== Methyl galactoside ==

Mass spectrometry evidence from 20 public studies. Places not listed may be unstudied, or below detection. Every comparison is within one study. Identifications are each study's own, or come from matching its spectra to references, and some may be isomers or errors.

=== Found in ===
* feces (Homo sapiens) [2 studies]
* liver (Mus musculus) [2 studies]
* blood plasma (Mus musculus) [2 studies]
* kidney (Mus musculus) [2 studies]
* inflorescence (Arabidopsis thaliana) [1 study]
* leaf (Arabidopsis thaliana) [1 study]
* root (Arabidopsis thaliana) [1 study]
* cultured cells (Auxenochlorella protothecoides) [1 study]
* cultured cells (Beauveria bassiana) [1 study]
* L1 larva (Caenorhabditis elegans) [1 study]
* duodenum (Canis lupus familiaris) [1 study]
* ileum (Canis lupus familiaris) [1 study]
* colon (Canis lupus familiaris) [1 study]
* rectum (Canis lupus familiaris) [1 study]
* liver (Danio rerio) [1 study]
* blood serum (Danio rerio) [1 study]
* larva (Duponchelia fovealis) [1 study]
* larva (Duponchelia fovealis with Beauveria bassiana) [1 study]
* cultured cells (Escherichia coli) [1 study]
* blood plasma (Homo sapiens) [1 study]
* juvenile (Metacarcinus magister) [1 study]
* bone marrow-derived macrophages (Mus musculus) [1 study]
* cecal contents (Mus musculus with Bacteroides thetaiotaomicron with Clostridium sporogenes with Escherichia coli) [1 study]
* cecal contents (Mus musculus with Bacteroides thetaiotaomicron with Clostridium sporogenes with Escherichia coli with Clostridioides difficile) [1 study]
* embryonic liver (Mus musculus) [1 study]
* embryonic cerebrospinal fluid (Mus musculus) [1 study]
* blood serum (Mus musculus) [1 study]
* leaf (Panicum maximum) [1 study]
* cultured cells (Salmonella enterica) [1 study]

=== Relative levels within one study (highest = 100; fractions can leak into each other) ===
* Canis lupus familiaris: rectum 100, colon 93, ileum 39, duodenum 21

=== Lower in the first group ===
* antimicrobials vs untreated control — intestine of adult zebrafish — 4.7-fold (n=8)

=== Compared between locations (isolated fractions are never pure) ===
* colon vs ileum — intestinal contents of healthy adult dogs — 5.4-fold higher (n=6)